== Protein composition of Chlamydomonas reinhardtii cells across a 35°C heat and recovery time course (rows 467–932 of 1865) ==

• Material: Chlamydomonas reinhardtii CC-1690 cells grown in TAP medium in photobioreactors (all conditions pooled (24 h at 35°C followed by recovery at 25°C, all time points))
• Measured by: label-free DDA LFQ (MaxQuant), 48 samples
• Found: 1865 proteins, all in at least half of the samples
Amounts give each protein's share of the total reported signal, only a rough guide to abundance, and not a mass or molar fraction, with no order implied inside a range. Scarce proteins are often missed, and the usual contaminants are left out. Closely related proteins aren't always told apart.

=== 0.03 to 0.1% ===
BCA2; CHLRE_07g313700v5 (glutamate--tRNA ligase); CHLRE_12g534450v5 (Uncharacterized protein); Cre-1.g2717058.t1.p1; EIF3A; EIF3F; HPR1; SKP1.

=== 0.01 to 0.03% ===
ACA1; ACA3; ALB3.2 (Inner membrane ALBINO3-like protein 2, chloroplastic); APE1; APX1; ASP1; BTA1; CAG3; CAH3; CCT1; CCT4; CCT7; CGK2; CHLD.
CHLI2; CHLRE_01g000350v5 (FAD-binding FR-type domain-containing protein); CHLRE_01g000900v5 (Uncharacterized protein); CHLRE_01g001100v5 (Uncharacterized protein); CHLRE_01g004450v5 (Uncharacterized protein); CHLRE_01g005050v5 (Golgi apparatus protein 1); CHLRE_01g005850v5 (Corrinoid adenosyltransferase MMAB); CHLRE_01g007700v5 (Cytosol aminopeptidase domain-containing protein); CHLRE_01g010400v5 (Uncharacterized protein); CHLRE_01g015000v5 (acetylglutamate kinase); CHLRE_01g015600v5 (TOG domain-containing protein); CHLRE_01g016300v5 (EF-hand domain-containing protein); CHLRE_01g016900v5 (Uncharacterized protein); CHLRE_01g017300v5 (Uncharacterized protein).
CHLRE_01g019250v5 (NAD-dependent epimerase/dehydratase domain-containing protein); CHLRE_01g021251v5 (argininosuccinate lyase); CHLRE_01g021600v5 (RNA helicase); CHLRE_01g023350v5 (Peptidase M3A/M3B catalytic domain-containing protein); CHLRE_01g026600v5 (Uncharacterized protein); CHLRE_01g029750v5 (adenylate kinase); CHLRE_01g037850v5 (Lipoyl-binding domain-containing protein); CHLRE_01g038850v5 (Uncharacterized protein); CHLRE_01g045550v5 (Sugar phosphate transporter domain-containing protein); CHLRE_01g048950v5 (Uridine 5'-monophosphate synthase); CHLRE_01g052100v5 (Large ribosomal subunit protein uL18c); CHLRE_01g054850v5 (Uncharacterized protein); CHLRE_02g073700v5 (Uroporphyrinogen decarboxylase); CHLRE_02g076300v5 (Uroporphyrinogen decarboxylase).
CHLRE_02g077350v5 (Histidinol dehydrogenase, chloroplastic); CHLRE_02g079600v5 (phenylalanine--tRNA ligase); CHLRE_02g079700v5 (aspartate carbamoyltransferase); CHLRE_02g079800v5 (Uncharacterized protein); CHLRE_02g082250v5 (Homoserine kinase); CHLRE_02g083800v5 (NAD(P)-binding domain-containing protein); CHLRE_02g085900v5 (Inositol-1-monophosphatase); CHLRE_02g087950v5 (methionine--tRNA ligase); CHLRE_02g088850v5 (6,7-dimethyl-8-ribityllumazine synthase); CHLRE_02g089100v5 (Coatomer subunit delta); CHLRE_02g091700v5 (RIB72 protein); CHLRE_02g092400v5 (NTF2 domain-containing protein); CHLRE_02g094250v5 (Mitochondrial carrier protein); CHLRE_02g098450v5 (Elongation factor Tu, chloroplastic).
CHLRE_02g118950v5 (Small ribosomal subunit protein uS17c); CHLRE_02g142146v5 (NmrA-like domain-containing protein); CHLRE_02g142206v5 (Uncharacterized protein); CHLRE_02g142800v5 (Uncharacterized protein); CHLRE_02g143000v5 (Glycerol-3-phosphate acyltransferase, chloroplastic); CHLRE_02g147900v5 (Pyruvate kinase); CHLRE_03g143887v5 (arginine--tRNA ligase); CHLRE_03g144967v5 (AAA+ ATPase domain-containing protein); CHLRE_03g145507v5 (Uncharacterized protein); CHLRE_03g145647v5 (Uncharacterized protein); CHLRE_03g145747v5 (Chorismate synthase); CHLRE_03g146167v5 (Uncharacterized protein); CHLRE_03g146247v5 (NADH dehydrogenase [ubiquinone] iron-sulfur protein 4, mitochondrial); CHLRE_03g146527v5 (glutamate-5-semialdehyde dehydrogenase).
CHLRE_03g151750v5 (Sm domain-containing protein); CHLRE_03g152150v5 (C2H2-type domain-containing protein); CHLRE_03g153450v5 (Uncharacterized protein); CHLRE_03g156250v5 (Ysc84 actin-binding domain-containing protein); CHLRE_03g158750v5 (RNA helicase); CHLRE_03g161400v5 (Tryptophan synthase); CHLRE_03g171950v5 (phosphoenolpyruvate carboxylase); CHLRE_03g173350v5 (CR074 protein); CHLRE_03g176250v5 (V-type proton ATPase subunit); CHLRE_03g177053v5 (TATA-binding protein interacting (TIP20) domain-containing protein); CHLRE_03g181300v5 (3-phosphoshikimate 1-carboxyvinyltransferase); CHLRE_03g182450v5 (Uncharacterized protein); CHLRE_03g183100v5 (Uncharacterized protein); CHLRE_03g189400v5 (serine--tRNA ligase).
CHLRE_03g190500v5 (Glucosidase II subunit alpha); CHLRE_03g194350v5 (Proton pump-interactor 1); CHLRE_03g195650v5 (Small ribosomal subunit protein uS10 domain-containing protein); CHLRE_03g196900v5 (Uncharacterized protein); CHLRE_03g197500v5 (EF-hand domain-containing protein); CHLRE_03g198850v5 (PsbP C-terminal domain-containing protein); CHLRE_03g199647v5 (RNA helicase); CHLRE_03g200250v5 (Uncharacterized protein); CHLRE_03g202950v5 (Calmodulin); CHLRE_04g214502v5 (UDP-glucose 4-epimerase); CHLRE_04g215850v5 (Importin subunit alpha); CHLRE_04g221400v5 (Uncharacterized protein); CHLRE_05g233305v5 (Uncharacterized protein); CHLRE_05g233950v5 (Cyanobacterial aminoacyl-tRNA synthetase CAAD domain-containing protein).
CHLRE_05g234638v5 (amidophosphoribosyltransferase); CHLRE_05g237400v5 (diaminopimelate epimerase); CHLRE_05g242350v5 (P-type Ca(2+) transporter); CHLRE_05g247450v5 (Rhodanese domain-containing protein); CHLRE_05g247950v5 (Uncharacterized protein); CHLRE_06g250250v5 (V-type proton ATPase subunit C); CHLRE_06g255100v5 (Uncharacterized protein); CHLRE_06g257950v5 (Aspartate aminotransferase); CHLRE_06g259150v5 (Elongation factor Tu); CHLRE_06g264300v5 (30S ribosomal protein S15); CHLRE_06g264350v5 (Uncharacterized protein); CHLRE_06g265800v5 (Large ribosomal subunit protein bL28c); CHLRE_06g273000v5 (Uncharacterized protein); CHLRE_06g273300v5 (threonine--tRNA ligase).
CHLRE_06g278087v5 (DUF7605 domain-containing protein); CHLRE_06g278125v5 (Uncharacterized protein); CHLRE_06g278170v5 (FAS1 domain-containing protein); CHLRE_06g278195v5 (Uncharacterized protein); CHLRE_06g278239v5 (RRM domain-containing protein); CHLRE_06g279150v5 (aspartate--tRNA ligase); CHLRE_06g280650v5 (Uncharacterized protein); CHLRE_06g282000v5 (starch synthase); CHLRE_06g284750v5 (Tr-type G domain-containing protein); CHLRE_06g284900v5 (Peptidyl-prolyl cis-trans isomerase); CHLRE_06g288700v5 (D-lactate dehydrogenase (cytochrome)); CHLRE_06g293150v5 (Phosphoglycerate mutase); CHLRE_06g293582v5 (Leucine--tRNA ligase); CHLRE_06g293850v5 (Uncharacterized protein).
CHLRE_06g298350v5 (Uncharacterized protein); CHLRE_06g299000v5 (Uncharacterized protein); CHLRE_06g299650v5 (ATP-dependent Clp protease proteolytic subunit); CHLRE_06g300700v5 (NAD(P)-binding domain-containing protein); CHLRE_06g306601v5 (anthranilate synthase); CHLRE_07g316000v5 (Uncharacterized protein); CHLRE_07g321400v5 (Uncharacterized protein); CHLRE_07g325734v5 (Nucleoside diphosphate kinase); CHLRE_07g325755v5 (YCII-related domain-containing protein); CHLRE_07g327400v5 (NADH:ubiquinone oxidoreductase 30kDa subunit domain-containing protein); CHLRE_07g328150v5 (protein disulfide-isomerase); CHLRE_07g332450v5 (Thiamine pyrimidine synthase); CHLRE_07g335400v5 (ABC transporter domain-containing protein); CHLRE_07g338451v5 (Fructose-1,6-bisphosphatase).
CHLRE_07g343700v5 (dihydrolipoyllysine-residue succinyltransferase); CHLRE_07g349350v5 (Uncharacterized protein); CHLRE_07g356600v5 (Bifunctional lysine-specific demethylase and histidyl-hydroxylase); CHLRE_07g357350v5 (Nitrogen regulatory protein PII); CHLRE_08g365692v5 (Uncharacterized protein); CHLRE_08g372800v5 (Splicing factor 3B subunit 3); CHLRE_08g373100v5 (Cytochrome P450, CYP97 superfamily); CHLRE_09g386735v5 (Acetyltransferase component of pyruvate dehydrogenase complex); CHLRE_09g388467v5 (Guanosine nucleotide diphosphate dissociation inhibitor); CHLRE_09g388726v5 (Uncharacterized protein); CHLRE_09g390615v5 (Fungal lipase-type domain-containing protein); CHLRE_09g391023v5 (Serine/threonine-protein phosphatase); CHLRE_09g392500v5 (BAR domain-containing protein); CHLRE_09g392867v5 (Uncharacterized protein).
CHLRE_09g393765v5 (LysM domain-containing protein); CHLRE_09g394065v5 (SAP domain-containing protein); CHLRE_09g394547v5 (CBM20 domain-containing protein); CHLRE_09g394550v5 (ribose-phosphate diphosphokinase); CHLRE_09g396650v5 (Phosphate acetyltransferase); CHLRE_09g397549v5 (GBF-interacting protein 1 N-terminal domain-containing protein); CHLRE_09g398067v5 (peptidylprolyl isomerase); CHLRE_09g401886v5 (Cytochrome c peroxidase, mitochondrial); CHLRE_09g401900v5 (VWFA domain-containing protein); CHLRE_09g402300v5 (Uncharacterized protein); CHLRE_09g402500v5 (V-type proton ATPase subunit a); CHLRE_09g402775v5 (SPX domain-containing protein); CHLRE_09g404000v5 (Thylakoid lumenal 17.4 kDa protein, chloroplastic); CHLRE_09g405850v5 (NADH dehydrogenase subunit 7).
CHLRE_09g406050v5 (CTP synthase); CHLRE_09g408200v5 (Uncharacterized protein); CHLRE_09g415950v5 (Large ribosomal subunit protein uL6 alpha-beta domain-containing protein); CHLRE_09g416850v5 (Rhodanese domain-containing protein); CHLRE_10g421600v5 (threonine--tRNA ligase); CHLRE_10g422600v5 (NADH dehydrogenase [ubiquinone] flavoprotein 1, mitochondrial); CHLRE_10g423650v5 (Large ribosomal subunit protein uL11c); CHLRE_10g428200v5 (Uncharacterized protein); CHLRE_10g433950v5 (Cyanobacterial aminoacyl-tRNA synthetase CAAD domain-containing protein); CHLRE_10g439850v5 (Transmembrane 9 superfamily member); CHLRE_10g439900v5 (Uncharacterized protein); CHLRE_10g447100v5 (Mitochondrial glycoprotein); CHLRE_10g449550v5 (Glutaredoxin-dependent peroxiredoxin); CHLRE_10g450400v5 (NADH:ubiquinone oxidoreductase 24 kD subunit).
CHLRE_10g458500v5 (aspartate kinase); CHLRE_10g459250v5 (Uncharacterized protein); CHLRE_11g467547v5 (glutamate--tRNA ligase); CHLRE_11g467578v5 (Ribosomal eL28/Mak16 domain-containing protein); CHLRE_11g468300v5 (Uncharacterized protein); CHLRE_11g468550v5 (V-type proton ATPase subunit G); CHLRE_11g468750v5 (DUF1499 domain-containing protein); CHLRE_11g476550v5 (Enoyl reductase (ER) domain-containing protein); CHLRE_11g477850v5 (Uncharacterized protein); CHLRE_11g478800v5 (Uncharacterized protein); CHLRE_11g479250v5 (Uncharacterized protein); CHLRE_12g484200v5 (Uncharacterized protein); CHLRE_12g489153v5 (60S ribosomal protein L31); CHLRE_12g490000v5 (S1 motif domain-containing protein).
CHLRE_12g490500v5 (Uncharacterized protein); CHLRE_12g493950v5 (Uncharacterized protein); CHLRE_12g494750v5 (Uncharacterized protein); CHLRE_12g495850v5 (3-oxoacyl-[acyl-carrier-protein] reductase); CHLRE_12g498550v5 (Magnesium-protoporphyrin IX methyltransferase C-terminal domain-containing protein); CHLRE_12g500150v5 (Aldehyde dehydrogenase domain-containing protein); CHLRE_12g503300v5 (phosphoribosylaminoimidazole carboxylase); CHLRE_12g505850v5 (20 kDa chaperonin, chloroplastic); CHLRE_12g507400v5 (Long-chain-fatty-acid--CoA ligase); CHLRE_12g512000v5 (Golgi apparatus protein 1); CHLRE_12g515850v5 (DNA sliding clamp PCNA); CHLRE_12g517900v5 (Protein translocase subunit SecA); CHLRE_12g520600v5 (Uncharacterized protein); CHLRE_12g528700v5 (Uncharacterized protein).
CHLRE_12g528950v5 (PUM-HD domain-containing protein); CHLRE_12g530300v5 (peptidylprolyl isomerase); CHLRE_12g537100v5 (valine--tRNA ligase); CHLRE_12g537581v5 (MGS-like domain-containing protein); CHLRE_12g544150v5 (Peptidyl-prolyl cis-trans isomerase); CHLRE_12g549350v5 (Uncharacterized protein); CHLRE_12g551800v5 (Nudix hydrolase domain-containing protein); CHLRE_12g551950v5 (Protein LHCP TRANSLOCATION DEFECT); CHLRE_12g556250v5 (Uncharacterized protein); CHLRE_12g560300v5 (RRM domain-containing protein); CHLRE_13g562150v5 (Obg-like ATPase 1); CHLRE_13g565450v5 (Adenylosuccinate lyase); CHLRE_13g565850v5 (Coatomer subunit alpha); CHLRE_13g566650v5 (Long-chain-fatty-acid--CoA ligase).
CHLRE_13g568800v5 (Mitochondrial NADH:ubiquinone oxidoreductase 18 kDa subunit); CHLRE_13g572900v5 (oligopeptidase A); CHLRE_13g588100v5 (Peptidyl-prolyl cis-trans isomerase); CHLRE_13g602350v5 (indole-3-glycerol-phosphate synthase); CHLRE_13g602650v5 (Rhodanese domain-containing protein); CHLRE_13g603225v5 (AAA+ ATPase domain-containing protein); CHLRE_13g603500v5 (Uncharacterized protein); CHLRE_13g603900v5 (phenylalanine--tRNA ligase); CHLRE_14g614900v5 (glutamine--tRNA ligase); CHLRE_14g615950v5 (Elongation factor EF-3); CHLRE_14g616600v5 (G domain-containing protein); CHLRE_14g626900v5 (Phosphomannomutase); CHLRE_14g630859v5 (3-hydroxyisobutyrate dehydrogenase); CHLRE_15g635650v5 (SAP domain-containing protein).
CHLRE_15g641200v5 (Mitochondrial substrate carrier protein); CHLRE_15g643600v5 (Iron-sulfur cluster assembly protein); CHLRE_15g644051v5 (MoxR domain-containing protein); CHLRE_16g651750v5 (isoleucine--tRNA ligase); CHLRE_16g661350v5 (Rubisco LSMT substrate-binding domain-containing protein); CHLRE_16g662702v5 (RRM domain-containing protein); CHLRE_16g672750v5 (K Homology domain-containing protein); CHLRE_16g672800v5 (mannose-1-phosphate guanylyltransferase); CHLRE_16g673729v5 (Uncharacterized protein); CHLRE_16g677450v5 (glucose-6-phosphate 1-epimerase); CHLRE_16g680700v5 (Uncharacterized protein); CHLRE_16g689087v5 (Reticulon-like protein); CHLRE_16g692901v5 (CobW C-terminal domain-containing protein); CHLRE_16g694850v5 (Arginine biosynthesis bifunctional protein ArgJ, chloroplastic).
CHLRE_17g696250v5 (MI domain-containing protein); CHLRE_17g697450v5 (Eukaryotic translation initiation factor 3 subunit L); CHLRE_17g702200v5 (Uncharacterized protein); CHLRE_17g707900v5 (Uncharacterized protein); CHLRE_17g708750v5 (Uncharacterized protein); CHLRE_17g715500v5 (Thioredoxin domain-containing protein); CHLRE_17g721300v5 (Uncharacterized protein); CHLRE_17g722750v5 (Uncharacterized protein); CHLRE_17g724350v5 (Proteasome subunit alpha type); CHLRE_17g734450v5 (Uncharacterized protein); CHLRE_17g734900v5 (Carboxypeptidase); CHLRE_17g741000v5 (Translocon-associated protein subunit alpha); CHLRE_17g742300v5 (glutathione transferase); CHLRE_17g743897v5 (thioredoxin-dependent peroxiredoxin).
CHLRE_17g744147v5 (Uncharacterized protein); CHLRE_19g751247v5 (ADP-ribosylation factor-like protein 2-binding protein); CHLRE_48g761147v5 (Uncharacterized protein); CIS1; CLPB3; CLPD1; CLPP4; CLPR3; CMP2; COPB1; COPB2; COX13; COX5C; CPN10.
CRB3; CRD1 (Magnesium-protoporphyrin IX monomethyl ester [oxidative] cyclase 1, chloroplastic); Cre-1.g000035.t1.p1; Cre-1.g2716952.t1.p1; Cre-1.g2716955.t1.p1; Cre-1.g2717006.t1.p1; Cre-1.g2717015.t1.p1; Cre-1.g2717056.t1.p1; Cre-1.g2717057.t1.p1; Cre01.g052250.t1.2; Cre02.g073550.t1.2; Cre03.g156600.t1.2; Cre07.g328900.t1.2; Cre09.g387171.t2.1.
CST2; CYC1; DNJ1; DPD1; DPE1; DVR1; EIF3B; EIF3D; EIF3E; EIF3G; EIF3K; EIF4E; EIF4G; EIF6.
ELI2; FAD7; FUM1; GCSH; GPX1; GRX6; GSK3; GST2; GUA1; GUN4; HEM1; HIS1; HIS5; HMO1.
HOP1; MDH2; MDH3; MGE1; MSD2; MST1; NAB1; NDA2; NTR1; PCR1; PDC1; PHB1; PHB2; PHC3.
PHOT (Phototropin); PPD2; PRD1; PRM2; PRPL29 (Putative chloroplast ribosomal protein L29, imported to chloroplast, large ribosomal subunit); PSRP1; QCR8; QCR9; RAN1; RBP1; RIP1; RIR1; RLI1; RPL18.
RPL23; RPL30; RPL32; RPL34; RPL38; RPN1; RPN6; RPN8; RPS11; RPS21; RPS24; RPS26; RPT4; RPT5.
SBE3; SCL1; SDH2; SDH3; SEC31; SGA1; SPL7; SPS1; STT7 (Serine/threonine-protein kinase stt7, chloroplastic); SUF4; TEF3; TEF4; TOC34 (Translocase of chloroplast 34 homolog, chloroplastic); TOC75.
TOM20; TOM40; UBC2; UCP1; UGP1; UPS1; YPTC1 (GTP-binding protein YPTC1); YPTC6 (Ras-related protein YPTC6); ZDS1; ZYS4.

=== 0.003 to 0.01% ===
ACL1; CHLRE_01g026450v5 (RRM domain-containing protein); CHLRE_01g027800v5 (V-type proton ATPase subunit H); CHLRE_02g077850v5 (Uncharacterized protein); CHLRE_02g078100v5 (Eukaryotic translation initiation factor 5B); CHLRE_02g098250v5 (DUF2470 domain-containing protein); CHLRE_02g108450v5 (Uncharacterized protein); CHLRE_02g118850v5 (Uncharacterized protein); CHLRE_02g142352v5 (Aminoacyl-transfer RNA synthetases class-II family profile domain-containing protein); CHLRE_03g144847v5 (Pyruvate kinase); CHLRE_03g156050v5 (Ribosome-recycling factor, chloroplastic).
CHLRE_03g180250v5 (inositol-3-phosphate synthase); CHLRE_03g180800v5 (Histone deacetylase interacting domain-containing protein); CHLRE_03g189500v5 (Uncharacterized protein); CHLRE_04g213250v5 (Uncharacterized protein); CHLRE_05g232002v5 (Acyl-coenzyme A oxidase); CHLRE_07g326950v5 (tRNA-binding domain-containing protein); CHLRE_07g328200v5 (PsbP C-terminal domain-containing protein); CHLRE_07g352850v5 (Uncharacterized protein); CHLRE_08g366400v5 (Ubiquitin receptor RAD23); CHLRE_08g376100v5 (3'(2'),5'-bisphosphate nucleotidase 1); CHLRE_08g378050v5 (Mitochondrial NADH:ubiquinone oxidoreductase 16 kDa subunit).
CHLRE_08g380201v5 (Uncharacterized protein); CHLRE_08g384000v5 (Cytochrome P450); CHLRE_09g389430v5 (phenylalanine--tRNA ligase); CHLRE_09g393543v5 (Uncharacterized protein); CHLRE_09g394473v5 (CBM20 domain-containing protein); CHLRE_09g405050v5 (Uncharacterized protein); CHLRE_10g422300v5 (thioredoxin-dependent peroxiredoxin); CHLRE_10g428750v5 (S1 motif domain-containing protein); CHLRE_10g434200v5 (Uncharacterized protein); CHLRE_10g456000v5 (NAD(P)H dehydrogenase (quinone)); CHLRE_10g462250v5 (RRM domain-containing protein).
CHLRE_11g467617v5 (Uncharacterized protein); CHLRE_11g467781v5 (ABC transporter domain-containing protein); CHLRE_11g468359v5 (Pherophorin domain-containing protein); CHLRE_11g478156v5 (Beta-adaptin appendage C-terminal subdomain domain-containing protein); CHLRE_11g478700v5 (peptidylprolyl isomerase); CHLRE_12g495650v5 (Guanine nucleotide-binding protein subunit beta-like protein); CHLRE_12g498450v5 (RCC1-like domain-containing protein); CHLRE_12g498950v5 (C2 domain-containing protein); CHLRE_12g499800v5 (Uncharacterized protein); CHLRE_13g573250v5 (Uncharacterized protein); CHLRE_14g617826v5 (Mitochondrial NADH:ubiquinone oxidoreductase 23 kDa subunit).
CHLRE_14g619166v5 (non-specific serine/threonine protein kinase); CHLRE_14g624201v5 (Thioredoxin domain-containing protein); CHLRE_14g632950v5 (CCR4-NOT transcription complex subunit 1); CHLRE_16g659350v5 (Uncharacterized protein); CHLRE_16g663350v5 (Uncharacterized protein); CHLRE_16g691800v5 (Flavodoxin-like domain-containing protein); CHLRE_16g693500v5 (Hydroxyproline-rich cell wall protein); CHLRE_17g704850v5 (adenine phosphoribosyltransferase); CHLRE_17g710300v5 (Pherophorin domain-containing protein); CHLRE_17g712100v5 (monodehydroascorbate reductase (NADH)); CHLRE_17g719900v5 (CBM20 domain-containing protein).
CHLRE_17g745097v5 (FAS1 domain-containing protein); CLPC1; CLPR1; COX3; CPP1; Cre-1.g2717005.t1.p1; Cre-1.g2717054.t1.p1; EIF3H; FTSZ1; GWD1; ODA11.
POA1; PRP8; RNJ1; ZEP1.